== Arabidopsis thaliana IOS1 – LRR receptor-like serine/threonine-protein kinase IOS1 ==

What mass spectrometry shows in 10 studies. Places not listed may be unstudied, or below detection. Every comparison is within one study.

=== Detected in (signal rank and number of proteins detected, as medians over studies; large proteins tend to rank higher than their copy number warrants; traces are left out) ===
- root	no. 3600 of 7800 (2 studies, 2500 to 4700)
- whole plant	no. 5400 of 10000 (1 study)

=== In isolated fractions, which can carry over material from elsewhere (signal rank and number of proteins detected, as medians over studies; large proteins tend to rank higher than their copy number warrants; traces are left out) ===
- root, plasma membrane	no. 400 of 4800 (1 study)

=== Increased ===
- ciaf1-1 mutant vs wild type Col-0 [leaves of mature rosette of Arabidopsis thaliana]: 1.4× (n=2)
- var1-1 mutant vs wild type, under cold stress at 12 °C [whole Arabidopsis thaliana plants]: 2.4× (n=3)
- nitrogen starvation vs control with nitrogen [Arabidopsis thaliana Col-0 plants]: 1.9× (n=4)
- nitrogen starvation vs control with nitrogen, in atg5 knockout [Arabidopsis thaliana plants]: 1.8× (n=4)

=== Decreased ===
- 24 h white light vs 0 h (etiolated) [whole seedlings of Arabidopsis thaliana Col-0 grown 3 days in the dark]: 2.1× (n=3)
- 72 h white light vs 0 h (etiolated) [whole seedlings of Arabidopsis thaliana Col-0 grown 3 days in the dark]: 5.6× (n=3)
- 96 h white light vs 0 h (etiolated) [whole seedlings of Arabidopsis thaliana Col-0 grown 3 days in the dark]: 4.5× (n=3)
- carbon starvation vs control with carbon [Arabidopsis thaliana Col-0 plants]: 1.8× (n=4)
- carbon starvation vs control with carbon, in atg7 knockout [Arabidopsis thaliana plants]: 3.4× (n=4)
- carbon starvation vs control with carbon, in atg8 nine-gene mutant [Arabidopsis thaliana plants]: quantified only in atg8 control (n=4)

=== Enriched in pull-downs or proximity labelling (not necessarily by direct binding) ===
- YFP-PAD4 pull-down vs YFP alone [GFP-trap pull-downs from rosette leaves of Arabidopsis thaliana 6 h after Pf0-1 avrRps4 infiltration]: 9× (n=4)
- YFP-RH3 pull-down vs untransformed control, Pst DC3000 hrcC- inoculated [anti-GFP pull-downs from leaves of adult Arabidopsis thaliana plants inoculated with Pseudomonas syringae pv. tomato DC3000 hrcC-]: quantified only in RH3 hrcC- (n=3)